**small monomeric GTPase (A0A0D9R7C5) in Chlorocebus sabaeus**

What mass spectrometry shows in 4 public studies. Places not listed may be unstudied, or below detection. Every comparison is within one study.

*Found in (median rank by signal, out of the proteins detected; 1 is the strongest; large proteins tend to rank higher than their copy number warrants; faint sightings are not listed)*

• COS-7 cells [rank 400 of 7900 (1 study)]
• Vero E6 cells (Chlorocebus sabaeus with Severe acute respiratory syndrome coronavirus 2) [rank 970 of 4400 (3 studies, 390 to 2600)]
• Vero E6 cells [rank 1700 of 5100 (2 studies, 940 to 2400)]